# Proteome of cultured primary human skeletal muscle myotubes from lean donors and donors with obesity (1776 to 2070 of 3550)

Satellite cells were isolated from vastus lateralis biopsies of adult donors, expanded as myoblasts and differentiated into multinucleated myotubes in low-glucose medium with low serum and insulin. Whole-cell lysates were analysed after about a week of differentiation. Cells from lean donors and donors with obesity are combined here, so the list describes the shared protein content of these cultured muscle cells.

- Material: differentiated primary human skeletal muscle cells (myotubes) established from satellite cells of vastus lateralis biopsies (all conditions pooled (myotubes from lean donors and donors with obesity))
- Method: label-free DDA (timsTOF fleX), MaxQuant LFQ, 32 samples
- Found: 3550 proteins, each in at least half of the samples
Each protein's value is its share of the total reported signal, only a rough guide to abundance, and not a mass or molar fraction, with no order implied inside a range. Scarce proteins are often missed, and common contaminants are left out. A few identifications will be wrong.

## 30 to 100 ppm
- AAK1
- ABI1
- ACADSB
- ACAP2
- ACIN1
- ACOT1/ACOT2
- ACTBL2
- ACTR1B
- ADAM9
- ADPRS
- ADSL
- AFG3L2
- ALAD
- ALDH16A1
- AMPD2
- AP1G1
- AP1S1
- APBB1IP
- APOBEC3C
- APOOL
- APPL1
- APPL2
- ARF5
- ARFGAP3
- ARHGAP17
- ARL6IP1
- ARMC6
- ARSB
- ASAH1
- ATG7
- ATP5MJ
- ATP6V1H
- BID
- BRIX1
- C12orf57
- CAPN5
- CARS2
- CBX3
- CCAR1
- CCAR2
- CCDC22
- CCDC80
- CCNY
- CD276
- CDA
- CDC5L
- CDIPT
- CDK5
- CDKN2AIP
- CDS2
- CERCAM
- CHKB
- CHORDC1
- CLIP1
- CNRIP1
- COPG2
- COPS2
- COX20
- COX7A2
- CPT2
- CRKL
- CYB5B
- DCTD
- DCTN3
- DCUN1D1
- DDR2
- DDX18
- DDX21
- DEK
- DFFA
- DHX36
- DKC1
- DNAJC10
- DNAJC3
- DNAJC5
- DNASE2
- DNPH1
- DRG2
- DTD1
- DYNC1LI1
- EFTUD2
- EHD4
- EIF2AK2
- EIF2B1
- EIF2B4
- EIF2D
- EMC7
- EML2
- EPS15L1
- EXOC4
- FBLN1
- FBLN2
- FGF2
- FHOD1
- FNDC3B
- FUBP3
- G3BP2
- GBP1
- GFPT2
- GGCT
- GIT2
- GLRX5
- GNA13
- GRB2
- GSS
- GSTM1
- GYS1
- HACL1
- HDDC2
- HNRNPH2
- HPRT1
- HSD11B1
- IFI35
- IGFBP7
- IMPA1
- ISCU
- IST1
- ITPRIP
- KDELR1
- KGD4
- LEMD2
- LGALS3BP
- LGMN
- LIN7C/LIN7A
- LMCD1
- LMF2
- LNPK
- LSM1
- LYPLA1
- MACF1
- MAN2B2
- MAP2K3
- MAT2B
- MFSD10
- MGLL
- MID1
- MINPP1
- MPZL1
- MRPL14
- MRPL21
- MRPL44
- MRPL49
- MRPS25
- MRPS30
- MTHFD1L
- MVK
- MYBBP1A
- MYO6
- NAA50
- NAGA
- NCBP1
- NDUFA8
- NDUFS7
- NEK7
- NENF
- NEXN
- NFS1
- NHLRC2
- NIFK
- NOP2
- NT5C2
- NUCB2
- NUP54
- NUP62
- NUP93
- ODR4
- ORMDL1
- OSBPL8
- OXSR1
- P3H3
- PABPN1
- PCBP3
- PCOLCE
- PCYT1A
- PDPR
- PEX11B
- PFDN1
- PFDN4
- PI4KA
- PIP4K2A
- PLD3
- PNPO
- PPME1
- PPT1
- PRKD1/PRKD2
- PRPF31
- PRRC1
- PSEN1
- PSMB7
- PSMG3
- PTCD3
- PTDSS1
- PTP4A2/PTP4A1
- PTX3
- PXN
- QKI
- QNG1
- RAB23
- RAB3GAP2
- RAB8B
- RABGAP1
- RABGGTA
- RAE1
- RBFOX2
- RBM25
- RBM4
- RCN2
- RDH14
- RELA
- RETSAT
- RHEB
- RHOT2
- RIC8A
- RING1/RNF2
- RMDN1
- RMDN3
- RNF114
- RNMT
- RPRD1B
- RRS1
- SARNP
- SART1
- SART3
- SCFD2
- SCPEP1
- SDF2
- SDHC
- SEC16A
- SEC24B
- SF1
- SF3B2
- SKIC2
- SKIC8
- SKP1
- SLC12A4
- SLC16A1
- SLC16A3
- SLC25A20
- SLC25A22
- SLC25A4
- SLC27A3
- SLC39A7
- SLTM
- SMAD3
- SMIM20
- SNRPG/SNRPGP15
- SNX18
- SPNS1
- SPPL2A
- SRP54
- SRSF10
- SRXN1
- STAM
- STAMBP
- STIM1
- STK24
- STX18
- STXBP1
- SUN2
- SUPT16H
- SUPV3L1
- TACO1
- TAPBP
- TAPBPL
- TBC1D15
- TECR
- TGFBI
- TIMM44
- TIMM8A
- TIMM9
- TM9SF4
- TMEM126A
- TMEM214
- TMPO
- TNXB
- TP53I11
- TRAPPC3
- TRMT112
- TSNAX
- TUBB2B
- TUBGCP2
- U2AF1/U2AF1L4
- UBA6
- UBE2E3/UBE2E2
- UBXN1
- UFC1
- UNC45A
- USP47
- UTRN
- VAMP7
- VIPAS39
- VKORC1L1
- VPS16
- YARS2
- YIPF5